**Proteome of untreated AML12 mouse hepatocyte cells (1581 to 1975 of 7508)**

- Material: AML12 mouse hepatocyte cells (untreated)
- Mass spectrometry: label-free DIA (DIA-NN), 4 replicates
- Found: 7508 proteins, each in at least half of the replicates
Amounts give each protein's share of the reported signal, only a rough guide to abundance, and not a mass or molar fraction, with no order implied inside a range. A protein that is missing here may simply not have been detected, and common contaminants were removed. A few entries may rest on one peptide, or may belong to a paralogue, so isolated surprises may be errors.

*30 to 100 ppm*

| Symbol | Protein id | Protein |
| --- | --- | --- |
| Aaas | P58742 | Aladin |
| Aarsd1 | Q3THG9 | Alanyl-tRNA editing protein Aarsd1 |
| Abcb6 | Q9DC29 | ATP-binding cassette sub-family B member 6 |
| Abcb7 | Q61102 | Iron-sulfur clusters transporter ABCB7, mitochondrial |
| Abcc4 | E9Q236 | ATP-binding cassette sub-family C member 4 |
| Abcd3 | P55096 | ATP-binding cassette sub-family D member 3 |
| Acadsb | Q9DBL1 | Short/branched chain specific acyl-CoA dehydrogenase, mitochondrial |
| Adgre5 | Q9Z0M6 | Adhesion G protein-coupled receptor E5 |
| Akt1s1 | Q9D1F4 | Proline-rich AKT1 substrate 1 |
| Aldh16a1 | Q571I9 | Aldehyde dehydrogenase family 16 member A1 |
| Aldh3a2 | P47740 | Aldehyde dehydrogenase family 3 member A2 |
| Aldob | Q91Y97 | Fructose-bisphosphate aldolase B |
| Aldoc/Aldoa | P05063 | Fructose-bisphosphate aldolase C |
| Anxa11 | P97384 | Annexin A11 |
| Aox3/Xdh/Aox4 | G3X982 | Aldehyde oxidase 3 |
| Ap2s1 | P62743 | AP-2 complex subunit sigma |
| Ap3b1 | Q9Z1T1 | AP-3 complex subunit beta-1 |
| Apip | Q9WVQ5 | Methylthioribulose-1-phosphate dehydratase |
| Apmap | Q9D7N9 | Adipocyte plasma membrane-associated protein |
| Apoo | Q9DCZ4 | MICOS complex subunit Mic26 |
| Apool | Q78IK4 | MICOS complex subunit Mic27 |
| Arfgap2 | Q99K28 | ADP-ribosylation factor GTPase-activating protein 2 |
| Atl1/Atl3 | Q8BH66 | Atlastin-1 |
| Atp13a1 | Q9EPE9 | Endoplasmic reticulum transmembrane helix translocase |
| Atp6v0a1 | Q9Z1G4 | V-type proton ATPase 116 kDa subunit a 1 |
| Bag3 | Q9JLV1 | BAG family molecular chaperone regulator 3 |
| Baiap2 | Q8BKX1 | BAR/IMD domain-containing adapter protein 2 |
| Bccip | Q9CWI3 | BRCA2 and CDKN1A-interacting protein |
| Bicra | F8VPZ9 | BRD4-interacting chromatin-remodeling complex-associated protein |
| Bola1 | Q9D8S9 | BolA-like protein 1 |
| Bop1 | P97452 | Ribosome biogenesis protein BOP1 |
| Bphl | Q8R164 | Serine hydrolase BPHL |
| Btf3l4 | Q9CQH7 | Transcription factor BTF3 homolog 4 |
| Cadm1 | Q8R5M8 | Cell adhesion molecule 1 |
| Camk2a/Camk2d | P11798 | Calcium/calmodulin-dependent protein kinase type II subunit alpha |
| Camk2d | Q6PHZ2 | Calcium/calmodulin-dependent protein kinase type II subunit delta |
| Carhsp1 | Q9CR86 | Calcium-regulated heat stable protein 1 |
| Carmil1 | Q6EDY6 | F-actin-uncapping protein LRRC16A |
| Cav2 | Q9WVC3 | Caveolin-2 |
| Cbr4 | Q91VT4 | 3-oxoacyl-[acyl-carrier-protein] reductase |
| Ccar2 | Q8VDP4 | Cell cycle and apoptosis regulator protein 2 |
| Ccdc124 | Q9D8X2 | Coiled-coil domain-containing protein 124 |
| Ccdc22 | Q9JIG7 | Coiled-coil domain-containing protein 22 |
| Ccnd1 | P25322 | G1/S-specific cyclin-D1 |
| Cd2bp2 | Q9CWK3 | CD2 antigen cytoplasmic tail-binding protein 2 |
| Cdc42ep1 | Q91W92 | Cdc42 effector protein 1 |
| Cdh1 | P09803 | Cadherin-1 |
| Cenpv | Q9CXS4 | Centromere protein V |
| Cep55 | Q8BT07 | Centrosomal protein of 55 kDa |
| Cers2 | Q924Z4 | Ceramide synthase 2 |
| Cert1 | Q9EQG9 | Ceramide transfer protein |
| Cfl2 | P45591 | Cofilin-2 |
| Cgn | P59242 | Cingulin |
| Chd4 | Q6PDQ2 | Chromodomain-helicase-DNA-binding protein 4 |
| Chmp1b1/Chmp1b2 | Q99LU0 | Charged multivesicular body protein 1B1 |
| Chp1 | P61022 | Calcineurin B homologous protein 1 |
| Chtop | Q9CY57 | Chromatin target of PRMT1 protein |
| Cisd2 | Q9CQB5 | CDGSH iron-sulfur domain-containing protein 2 |
| Ckap5 | A2AGT5 | Cytoskeleton-associated protein 5 |
| Clint1 | Q99KN9 | Clathrin interactor 1 |
| Clns1a | Q61189 | Methylosome subunit pICln |
| Clpp | O88696 | ATP-dependent Clp protease proteolytic subunit, mitochondrial |
| Clptm1 | Q8VBZ3 | Putative lipid scramblase CLPTM1 |
| Cmbl | Q8R1G2 | Carboxymethylenebutenolidase homolog |
| Cnih4 | Q9CX13 | Protein cornichon homolog 4 |
| Cobll1 | Q3UMF0 | Cordon-bleu protein-like 1 |
| Col18a1 | P39061 | Collagen alpha-1(XVIII) chain |
| Commd3 | Q63829 | COMM domain-containing protein 3 |
| Comtd1 | Q8BIG7 | Catechol O-methyltransferase domain-containing protein 1 |
| Cops5 | O35864 | COP9 signalosome complex subunit 5 |
| Cops7a | Q9CZ04 | COP9 signalosome complex subunit 7a |
| Cpsf7 | Q8BTV2 | Cleavage and polyadenylation specificity factor subunit 7 |
| Crip1 | P63254 | Cysteine-rich protein 1 |
| Crip2 | Q9DCT8 | Cysteine-rich protein 2 |
| Crot | Q9DC50 | Peroxisomal carnitine O-octanoyltransferase |
| Csnk2b | P67871 | Casein kinase II subunit beta |
| Cstf2 | Q8BIQ5 | Cleavage stimulation factor subunit 2 |
| Ctsc | P97821 | Dipeptidyl peptidase 1 |
| Cul1 | Q9WTX6 | Cullin-1 |
| Cul3 | Q9JLV5 | Cullin-3 |
| Cyc1 | Q9D0M3 | Cytochrome c1, heme protein, mitochondrial |
| Cyfip1 | Q7TMB8 | Cytoplasmic FMR1-interacting protein 1 |
| Cyp3a13 | Q64464 | Cytochrome P450 3A13 |
| Dazap1 | Q9JII5 | DAZ-associated protein 1 |
| Dbt | P53395 | Lipoamide acyltransferase component of branched-chain alpha-keto acid dehydrogenase complex, mitochondrial |
| Dctn4 | Q8CBY8 | Dynactin subunit 4 |
| Ddx3y/Ddx3x | Q62095 | ATP-dependent RNA helicase DDX3Y |
| Dennd10 | Q9D8N2 | DENN domain-containing protein 10 |
| Dhcr7 | O88455 | 7-dehydrocholesterol reductase |
| Dhrs4 | Q99LB2 | Dehydrogenase/reductase SDR family member 4 |
| Diaph1 | O08808 | Protein diaphanous homolog 1 |
| Dis3 | Q9CSH3 | Exosome complex exonuclease RRP44 |
| Dlg1 | Q811D0 | Disks large homolog 1 |
| Dnaja3 | Q99M87 | DnaJ homolog subfamily A member 3, mitochondrial |
| Dnajb1 | Q9QYJ3 | DnaJ homolog subfamily B member 1 |
| Dnajb6/Dnajb7 | O54946 | DnaJ homolog subfamily B member 6 |
| Dnajc7 | Q9QYI3 | DnaJ homolog subfamily C member 7 |
| Dnajc8 | Q6NZB0 | DnaJ homolog subfamily C member 8 |
| Dpm1 | O70152 | Dolichol-phosphate mannosyltransferase subunit 1 |
| Drap1 | Q9D6N5 | Dr1-associated corepressor |
| Dsp | E9Q557 | Desmoplakin |
| Dync1li2 | Q6PDL0 | Cytoplasmic dynein 1 light intermediate chain 2 |
| Echdc1 | Q9D9V3 | Ethylmalonyl-CoA decarboxylase |
| Edc4 | Q3UJB9 | Enhancer of mRNA-decapping protein 4 |
| Eef1e1 | Q9D1M4 | Eukaryotic translation elongation factor 1 epsilon-1 |
| Elp1 | Q7TT37 | Elongator complex protein 1 |
| Emc1 | Q8C7X2 | ER membrane protein complex subunit 1 |
| Emc2 | Q9CRD2 | ER membrane protein complex subunit 2 |
| Emc3 | Q99KI3 | ER membrane protein complex subunit 3 |
| Emc4 | Q9CZX9 | ER membrane protein complex subunit 4 |
| Emc8 | O70378 | ER membrane protein complex subunit 8 |
| Epha8/Btk/Ephb4/… | O09127 | Ephrin type-A receptor 8 |
| Ergic1 | Q9DC16 | Endoplasmic reticulum-Golgi intermediate compartment protein 1 |
| Erp44 | Q9D1Q6 | Endoplasmic reticulum resident protein 44 |
| Etfdh | Q921G7 | Electron transfer flavoprotein-ubiquinone oxidoreductase, mitochondrial |
| Exoc4 | O35382 | Exocyst complex component 4 |
| Exosc4 | Q921I9 | Exosome complex component RRP41 |
| Exosc8 | Q9D753 | Exosome complex component RRP43 |
| Exosc9 | Q9JHI7 | Exosome complex component RRP45 |
| FAM120A | Q6A0A9 | Constitutive coactivator of PPAR-gamma-like protein 1 |
| Fam136a | Q9CR98 | Protein FAM136A |
| Farp1 | F8VPU2 | FERM, ARHGEF and pleckstrin domain-containing protein 1 |
| Fip1l1 | Q9D824 | Pre-mRNA 3'-end-processing factor FIP1 |
| Fkbp9 | Q9Z247 | Peptidyl-prolyl cis-trans isomerase FKBP9 |
| Flot2 | Q60634 | Flotillin-2 |
| FRRS1 | Q8K385 | Ferric-chelate reductase 1 |
| Ftsj3 | Q9DBE9 | pre-rRNA 2'-O-ribose RNA methyltransferase FTSJ3 |
| Gabarapl2 | P60521 | Gamma-aminobutyric acid receptor-associated protein-like 2 |
| Gak | Q99KY4 | Cyclin-G-associated kinase |
| Gatad2a | Q8CHY6 | Transcriptional repressor p66 alpha |
| Gatd3 | Q9D172 | Glutamine amidotransferase-like class 1 domain-containing protein 3, mitochondrial |
| Gcat | O88986 | 2-amino-3-ketobutyrate coenzyme A ligase, mitochondrial |
| Gfm1 | Q8K0D5 | Elongation factor G, mitochondrial |
| Glmp | Q9JHJ3 | Glycosylated lysosomal membrane protein |
| Gmds | Q8K0C9 | GDP-mannose 4,6 dehydratase |
| Golph3 | Q9CRA5 | Golgi phosphoprotein 3 |
| Gpkow | Q56A08 | G-patch domain and KOW motifs-containing protein |
| Gpx1 | P11352 | Glutathione peroxidase 1 |
| Grb2 | Q60631 | Growth factor receptor-bound protein 2 |
| Gstm2/Gstm4 | P15626 | Glutathione S-transferase Mu 2 |
| Gtf2i | Q9ESZ8 | General transcription factor II-I |
| Gtpbp4 | Q99ME9 | GTP-binding protein 4 |
| Guk1 | Q64520 | Guanylate kinase |
| Hagh | Q99KB8 | Hydroxyacylglutathione hydrolase, mitochondrial |
| Hat1 | Q8BY71 | Histone acetyltransferase type B catalytic subunit |
| Hdac2 | P70288 | Histone deacetylase 2 |
| Hdac6 | Q9Z2V5 | Protein deacetylase HDAC6 |
| Hells | Q60848 | Lymphocyte-specific helicase |
| Hgs | Q99LI8 | Hepatocyte growth factor-regulated tyrosine kinase substrate |
| Hibadh | Q99L13 | 3-hydroxyisobutyrate dehydrogenase, mitochondrial |
| Hmgcr | Q01237 | 3-hydroxy-3-methylglutaryl-coenzyme A reductase |
| Hsd17b7 | O88736 | 3-keto-steroid reductase/17-beta-hydroxysteroid dehydrogenase 7 |
| Hsd17b8 | P50171 | (3R)-3-hydroxyacyl-CoA dehydrogenase |
| Htra2 | Q9JIY5 | Serine protease HTRA2, mitochondrial |
| Ifitm2/Ifitm3 | Q99J93 | Interferon-induced transmembrane protein 2 |
| Igf2bp3 | Q9CPN8 | Insulin-like growth factor 2 mRNA-binding protein 3 |
| Impdh1 | P50096 | Inosine-5'-monophosphate dehydrogenase 1 |
| Jagn1 | Q5XKN4 | Protein jagunal homolog 1 |
| Klc2 | O88448 | Kinesin light chain 2 |
| Kmt2d | Q6PDK2 | Histone-lysine N-methyltransferase 2D |
| Lamtor3 | O88653 | Ragulator complex protein LAMTOR3 |
| Lgmn | O89017 | Legumain |
| Lims1 | Q99JW4 | LIM and senescent cell antigen-like-containing domain protein 1 |
| Lmf2 | Q8C3X8 | Lipase maturation factor 2 |
| Lrrc47 | Q505F5 | Leucine-rich repeat-containing protein 47 |
| Lrrfip1/Lrrfip2 | Q3UZ39 | Leucine-rich repeat flightless-interacting protein 1 |
| Lsm14a | Q8K2F8 | Protein LSM14 homolog A |
| Lsr | Q99KG5 | Lipolysis-stimulated lipoprotein receptor |
| Lyar | Q08288 | Cell growth-regulating nucleolar protein |
| Mab21l4 | Q8CEZ4 | Protein mab-21-like 4 |
| Map1s | Q8C052 | Microtubule-associated protein 1S |
| Map3k3 | Q61084 | Mitogen-activated protein kinase kinase kinase 3 |
| Mark3/Mark2/Mark4 | Q03141 | MAP/microtubule affinity-regulating kinase 3 |
| Mcmbp | Q8R3C0 | Mini-chromosome maintenance complex-binding protein |
| Me3/Me2 | Q8BMF3 | NADP-dependent malic enzyme, mitochondrial |
| Mettl26 | Q9DCS2 | Methyltransferase-like 26 |
| Mki67 | E9PVX6 | Proliferation marker protein Ki-67 |
| Mob4 | Q6PEB6 | MOB-like protein phocein |
| Mpst | Q99J99 | 3-mercaptopyruvate sulfurtransferase |
| Mri1 | Q9CQT1 | Methylthioribose-1-phosphate isomerase |
| Mrpl11 | Q9CQF0 | Large ribosomal subunit protein uL11m |
| Mrpl14 | Q9D1I6 | Large ribosomal subunit protein uL14m |
| Mrpl21 | Q9D1N9 | Large ribosomal subunit protein bL21m |
| Mrpl22 | Q8BU88 | Large ribosomal subunit protein uL22m |
| Mrpl4 | Q9DCU6 | Large ribosomal subunit protein uL4m |
| Mrpl40 | Q9Z2Q5 | Large ribosomal subunit protein mL40 |
| Mrpl58 | Q8R035 | Large ribosomal subunit protein mL62 |
| Mrpl9 | Q99N94 | Large ribosomal subunit protein bL9m |
| Mrps16 | Q9CPX7 | Small ribosomal subunit protein bS16m |
| Mrps30 | Q9D0G0 | Large ribosomal subunit protein mL65 |
| Msh2 | P43247 | DNA mismatch repair protein Msh2 |
| Msi2 | Q920Q6 | RNA-binding protein Musashi homolog 2 |
| Msto1 | Q2YDW2 | Protein misato homolog 1 |
| Mtx1 | P47802 | Metaxin-1 |
| Mvd | Q99JF5 | Diphosphomevalonate decarboxylase |
| Mydgf | Q9CPT4 | Myeloid-derived growth factor |
| Myl1/Myl3 | P05977 | Myosin light chain 1/3, skeletal muscle isoform |
| Myo1b | P46735 | Unconventional myosin-Ib |
| Naa10 | Q9QY36 | N-alpha-acetyltransferase 10 |
| Naa25 | Q8BWZ3 | N-alpha-acetyltransferase 25, NatB auxiliary subunit |
| Nae1 | Q8VBW6 | NEDD8-activating enzyme E1 regulatory subunit |
| Nampt | Q99KQ4 | Nicotinamide phosphoribosyltransferase |
| Nasp | Q99MD9 | Nuclear autoantigenic sperm protein |
| Naxd | Q9CZ42 | ATP-dependent (S)-NAD(P)H-hydrate dehydratase |
| Naxe | Q8K4Z3 | NAD(P)H-hydrate epimerase |
| Ncapd2 | Q8K2Z4 | Condensin complex subunit 1 |
| Ncbp1 | Q3UYV9 | Nuclear cap-binding protein subunit 1 |
| Ncbp2 | Q9CQ49 | Nuclear cap-binding protein subunit 2 |
| Ndufa9 | Q9DC69 | NADH dehydrogenase [ubiquinone] 1 alpha subcomplex subunit 9, mitochondrial |
| Ndufb3 | Q9CQZ6 | NADH dehydrogenase [ubiquinone] 1 beta subcomplex subunit 3 |
| Ndufs8 | Q8K3J1 | NADH dehydrogenase [ubiquinone] iron-sulfur protein 8, mitochondrial |
| Nedd4l | Q8CFI0 | E3 ubiquitin-protein ligase NEDD4-like |
| Nek6/Nek7 | Q9ES70 | Serine/threonine-protein kinase Nek6 |
| Nfkb2 | Q9WTK5 | Nuclear factor NF-kappa-B p100 subunit |
| Nhp2 | Q9CRB2 | H/ACA ribonucleoprotein complex subunit 2 |
| Nif3l1 | Q9EQ80 | NIF3-like protein 1 |
| Nifk | Q91VE6 | MKI67 FHA domain-interacting nucleolar phosphoprotein |
| Nip7 | Q9CXK8 | 60S ribosome subunit biogenesis protein NIP7 homolog |
| Nit2 | Q9JHW2 | Omega-amidase NIT2 |
| Nln | Q91YP2 | Neurolysin, mitochondrial |
| Nrdc | Q8BHG1 | Nardilysin |
| Nup214 | Q80U93 | Nuclear pore complex protein Nup214 |
| Nup50 | Q9JIH2 | Nuclear pore complex protein Nup50 |
| Nup62 | Q63850 | Nuclear pore glycoprotein p62 |
| Nup88 | Q8CEC0 | Nuclear pore complex protein Nup88 |
| Nxf1 | Q99JX7 | Nuclear RNA export factor 1 |
| Ogfr | Q99PG2 | Opioid growth factor receptor |
| Paip1 | Q8VE62 | Polyadenylate-binding protein-interacting protein 1 |
| Pbdc1 | Q9D0B6 | Protein PBDC1 |
| Pcca | Q91ZA3 | Propionyl-CoA carboxylase alpha chain, mitochondrial |
| Pccb | Q99MN9 | Propionyl-CoA carboxylase beta chain, mitochondrial |
| Pcmt1 | P23506 | Protein-L-isoaspartate(D-aspartate) O-methyltransferase |
| Pcyt2 | Q922E4 | Ethanolamine-phosphate cytidylyltransferase |
| Pdlim2 | Q8R1G6 | PDZ and LIM domain protein 2 |
| Pds5b | Q4VA53 | Sister chromatid cohesion protein PDS5 homolog B |
| Pdxdc1 | Q99K01 | Pyridoxal-dependent decarboxylase domain-containing protein 1 |
| Phf5a | P83870 | PHD finger-like domain-containing protein 5A |
| Phpt1 | Q9DAK9 | 14 kDa phosphohistidine phosphatase |
| Pik3ap1 | Q9EQ32 | Phosphoinositide 3-kinase adapter protein 1 |
| Pik3c2a | Q61194 | Phosphatidylinositol 4-phosphate 3-kinase C2 domain-containing subunit alpha |
| Pin4 | Q9CWW6 | Peptidyl-prolyl cis-trans isomerase NIMA-interacting 4 |
| Pitrm1 | Q8K411 | Presequence protease, mitochondrial |
| Plcb3 | P51432 | 1-phosphatidylinositol 4,5-bisphosphate phosphodiesterase beta-3 |
| Plch1 | Q4KWH5 | 1-phosphatidylinositol 4,5-bisphosphate phosphodiesterase eta-1 |
| Plin2 | P43883 | Perilipin-2 |
| Plpbp | Q9Z2Y8 | Pyridoxal phosphate homeostasis protein |
| Pmpca | Q9DC61 | Mitochondrial-processing peptidase subunit alpha |
| Pnpo | Q91XF0 | Pyridoxine-5'-phosphate oxidase |
| Pola1 | P33609 | DNA polymerase alpha catalytic subunit |
| Poldip2 | Q91VA6 | Polymerase delta-interacting protein 2 |
| Polr2a | P08775 | DNA-directed RNA polymerase II subunit RPB1 |
| Polr2e | Q80UW8 | DNA-directed RNA polymerases I, II, and III subunit RPABC1 |
| Ppih | Q9D868 | Peptidyl-prolyl cis-trans isomerase H |
| Ppip5k2 | Q6ZQB6 | Inositol hexakisphosphate and diphosphoinositol-pentakisphosphate kinase 2 |
| Ppp2ca | P63330 | Serine/threonine-protein phosphatase 2A catalytic subunit alpha isoform |
| Ppp5c | Q60676 | Serine/threonine-protein phosphatase 5 |
| Ppp6r3 | Q922D4 | Serine/threonine-protein phosphatase 6 regulatory subunit 3 |
| Praf2 | Q9JIG8 | PRA1 family protein 2 |
| Prkab1 | Q9R078 | 5'-AMP-activated protein kinase subunit beta-1 |
| Prkaca/Prkacb | P05132 | cAMP-dependent protein kinase catalytic subunit alpha |
| Prkar1a | Q9DBC7 | cAMP-dependent protein kinase type I-alpha regulatory subunit |
| Prkar1b/Prkar1a | P12849 | cAMP-dependent protein kinase type I-beta regulatory subunit |
| Prkar2a/Prkar2b | P12367 | cAMP-dependent protein kinase type II-alpha regulatory subunit |
| Prpf3 | Q922U1 | U4/U6 small nuclear ribonucleoprotein Prp3 |
| Prpf31 | Q8CCF0 | U4/U6 small nuclear ribonucleoprotein Prp31 |
| Prpf40a | Q9R1C7 | Pre-mRNA-processing factor 40 homolog A |
| Prpf6 | Q91YR7 | Pre-mRNA-processing factor 6 |
| Prps1 | Q9D7G0 | Ribose-phosphate pyrophosphokinase 1 |
| Prps2/Prps1 | Q9CS42 | Ribose-phosphate pyrophosphokinase 2 |
| Prpsap2/Prpsap1 | Q8R574 | Phosphoribosyl pyrophosphate synthase-associated protein 2 |
| Psen1/Psen2 | P49769 | Presenilin-1 |
| Psip1 | Q99JF8 | PC4 and SFRS1-interacting protein |
| Ptbp3 | Q8BHD7 | Polypyrimidine tract-binding protein 3 |
| Ptpn11 | P35235 | Tyrosine-protein phosphatase non-receptor type 11 |
| Purb | O35295 | Transcriptional regulator protein Pur-beta |
| Pycr3 | Q9DCC4 | Pyrroline-5-carboxylate reductase 3 |
| Pygb | Q8CI94 | Glycogen phosphorylase, brain form |
| Pym1 | Q8CHP5 | Partner of Y14 and mago |
| Q91V76 | Q91V76 | Ester hydrolase C11orf54 homolog |
| Q9D937 | Q9D937 | Uncharacterized protein C11orf98 homolog |
| Qdpr | Q8BVI4 | Dihydropteridine reductase |
| Qki | Q9QYS9 | KH domain-containing RNA-binding protein QKI |
| Rab38 | Q8QZZ8 | Ras-related protein Rab-38 |
| Rab9a | Q9R0M6 | Ras-related protein Rab-9A |
| Rad21 | Q61550 | Double-strand-break repair protein rad21 homolog |
| Rad50 | P70388 | DNA repair protein RAD50 |
| Ranbp2 | Q9ERU9 | E3 SUMO-protein ligase RanBP2 |
| Rap1b | Q99JI6 | Ras-related protein Rap-1b |
| Rbm12 | Q8R4X3 | RNA-binding protein 12 |
| Rbm17 | Q8JZX4 | Splicing factor 45 |
| Rdh11 | Q9QYF1 | Retinol dehydrogenase 11 |
| Renbp | P82343 | N-acylglucosamine 2-epimerase |
| Rer1 | Q9CQU3 | Protein RER1 |
| Rexo2 | Q9D8S4 | Oligoribonuclease, mitochondrial |
| Rfc5 | Q9D0F6 | Replication factor C subunit 5 |
| Rheb | Q921J2 | GTP-binding protein Rheb |
| Rhog | P84096 | Rho-related GTP-binding protein RhoG |
| Ric8a | Q3TIR3 | Chaperone Ric-8A |
| Ripk1 | Q60855 | Receptor-interacting serine/threonine-protein kinase 1 |
| Rock1/Rock2 | P70335 | Rho-associated protein kinase 1 |
| Rock2 | P70336 | Rho-associated protein kinase 2 |
| Rpf2 | Q9JJ80 | Ribosome production factor 2 homolog |
| Rpl37 | Q9D823 | Large ribosomal subunit protein eL37 |
| Rragb/Rraga | Q6NTA4 | Ras-related GTP-binding protein B |
| Rrs1 | Q9CYH6 | Ribosome biogenesis regulatory protein homolog |
| Sart3 | Q9JLI8 | Spliceosome associated factor 3, U4/U6 recycling protein |
| Scd2/Scd1 | P13011 | Stearoyl-CoA desaturase 2 |
| Scfd1 | Q8BRF7 | Sec1 family domain-containing protein 1 |
| Sco2 | Q8VCL2 | Protein SCO2 homolog, mitochondrial |
| Sdcbp | O08992 | Syntenin-1 |
| Sec23a/Sec23b | Q01405 | Protein transport protein Sec23A |
| Sec24a | Q3U2P1 | Protein transport protein Sec24A |
| Sec63 | Q8VHE0 | Translocation protein SEC63 homolog |
| Sf3b4 | Q8QZY9 | Splicing factor 3B subunit 4 |
| Sf3b6 | P59708 | Splicing factor 3B subunit 6 |
| Sfr1 | Q8BP27 | Swi5-dependent recombination DNA repair protein 1 homolog |
| Sh3glb2 | Q8R3V5 | Endophilin-B2 |
| Slamf6 | Q9ET39 | SLAM family member 6 |
| Slc25a1 | Q8JZU2 | Tricarboxylate transport protein, mitochondrial |
| Slc25a13 | Q9QXX4 | Electrogenic aspartate/glutamate antiporter SLC25A13, mitochondrial |
| Slc25a20 | Q9Z2Z6 | Mitochondrial carnitine/acylcarnitine carrier protein |
| Slc29a1 | Q9JIM1 | Equilibrative nucleoside transporter 1 |
| Slirp | Q9D8T7 | SRA stem-loop-interacting RNA-binding protein, mitochondrial |
| Smap1 | Q91VZ6 | Stromal membrane-associated protein 1 |
| Smarce1 | O54941 | SWI/SNF-related matrix-associated actin-dependent regulator of chromatin subfamily E member 1 |
| Smc2 | Q8CG48 | Structural maintenance of chromosomes protein 2 |
| Smc4 | Q8CG47 | Structural maintenance of chromosomes protein 4 |
| Snrnp40 | Q6PE01 | U5 small nuclear ribonucleoprotein 40 kDa protein |
| Snrpe | P62305 | Small nuclear ribonucleoprotein E |
| Snw1 | Q9CSN1 | SNW domain-containing protein 1 |
| Snx1 | Q9WV80 | Sorting nexin-1 |
| Snx6/Snx5 | Q6P8X1 | Sorting nexin-6 |
| Snx9 | Q91VH2 | Sorting nexin-9 |
| Spcs1 | Q9D958 | Signal peptidase complex subunit 1 |
| Src/Lck/Fyn/… | P05480 | Proto-oncogene tyrosine-protein kinase Src |
| Steap3 | Q8CI59 | Metalloreductase STEAP3 |
| Stim1 | P70302 | Stromal interaction molecule 1 |
| Stk26/Stk24/Stk25 | Q99JT2 | Serine/threonine-protein kinase 26 |
| Stmn3/Stmn1/Stmn2 | O70166 | Stathmin-3 |
| Strbp/Ilf3 | Q91WM1 | Spermatid perinuclear RNA-binding protein |
| Strn4 | P58404 | Striatin-4 |
| Stt3b | Q3TDQ1 | Dolichyl-diphosphooligosaccharide--protein glycosyltransferase subunit STT3B |
| Sult1d1 | Q3UZZ6 | Sulfotransferase 1 family member D1 |
| Svil | Q8K4L3 | Supervillin |
| Tbc1d17 | Q8BYH7 | TBC1 domain family member 17 |
| Tbl3 | Q8C4J7 | Transducin beta-like protein 3 |
| Tbrg4 | Q91YM4 | FAST kinase domain-containing protein 4 |
| Tcaf2 | Q921K8 | TRPM8 channel-associated factor 2 |
| Tcerg1 | Q8CGF7 | Transcription elongation regulator 1 |
| Timm44 | O35857 | Mitochondrial import inner membrane translocase subunit TIM44 |
| Tjp3/Tjp2 | Q9QXY1 | Tight junction protein ZO-3 |
| Tm9sf3 | Q9ET30 | Transmembrane 9 superfamily member 3 |
| Tmco1 | Q921L3 | Calcium load-activated calcium channel |
| Tmem126a | Q9D8Y1 | Transmembrane protein 126A |
| Tmem167a | Q9CR64 | Protein kish-A |
| Tmem9/Tmem9b | Q9CR23 | Proton-transporting V-type ATPase complex assembly regulator TMEM9 |
| Tmod1/Tmod3/Tmod2 | P49813 | Tropomodulin-1 |
| Tmprss11b | Q14C59 | Transmembrane protease serine 11B-like protein |
| Tmt1b | Q9DD20 | Thiol S-methyltransferase TMT1B |
| Tmx3 | Q8BXZ1 | Protein disulfide-isomerase TMX3 |
| Tnpo2 | Q99LG2 | Transportin-2 |
| Tor1aip1 | Q921T2 | Torsin-1A-interacting protein 1 |
| Tor1aip2 | Q8BYU6 | Torsin-1A-interacting protein 2 |
| Tpr | F6ZDS4 | Nucleoprotein TPR |
| Trim25 | Q61510 | E3 ubiquitin/ISG15 ligase TRIM25 |
| Trip12 | G5E870 | E3 ubiquitin-protein ligase TRIP12 |
| Trip13 | Q3UA06 | Pachytene checkpoint protein 2 homolog |
| Tsr1 | Q5SWD9 | Pre-rRNA-processing protein TSR1 homolog |
| Ttc1 | Q91Z38 | Tetratricopeptide repeat protein 1 |
| Tubg1 | P83887 | Tubulin gamma-1 chain |
| Txndc12 | Q9CQU0 | Thioredoxin domain-containing protein 12 |
| Tyms | P07607 | Thymidylate synthase |
| Uba3 | Q8C878 | NEDD8-activating enzyme E1 catalytic subunit |
| Ube2c | Q9D1C1 | Ubiquitin-conjugating enzyme E2 C |
| Ube3a | O08759 | Ubiquitin-protein ligase E3A |
| Ubl4a | P21126 | Ubiquitin-like protein 4A |
| Ubtf | P25976 | Nucleolar transcription factor 1 |
| Ufc1 | Q9CR09 | Ubiquitin-fold modifier-conjugating enzyme 1 |
| Uqcr10 | Q8R1I1 | Cytochrome b-c1 complex subunit 9 |
| Uqcrb | Q9D855 | Cytochrome b-c1 complex subunit 7 |
| Usp39 | Q3TIX9 | Ubiquitin carboxyl-terminal hydrolase 39 |
| Usp47 | Q8BY87 | Ubiquitin carboxyl-terminal hydrolase 47 |
| Utp4 | Q8R2N2 | U3 small nucleolar RNA-associated protein 4 homolog |
| Vbp1 | P61759 | Prefoldin subunit 3 |
| Vmp1 | Q99KU0 | Vacuole membrane protein 1 |
| Vps4b | P46467 | Vacuolar protein sorting-associated protein 4B |
| Vwa5a | Q99KC8 | von Willebrand factor A domain-containing protein 5A |
| Wasl | Q91YD9 | Actin nucleation-promoting factor WASL |
| Wdr12 | Q9JJA4 | Ribosome biogenesis protein WDR12 |
| Wdr3 | Q8BHB4 | WD repeat-containing protein 3 |
| Wnk1 | P83741 | Serine/threonine-protein kinase WNK1 |
| Xpo5 | Q924C1 | Exportin-5 |
| Yme1l1 | O88967 | ATP-dependent zinc metalloprotease YME1L1 |
| Zc2hc1a | Q8BJH1 | Zinc finger C2HC domain-containing protein 1A |
| Zpr1 | Q62384 | Zinc finger protein ZPR1 |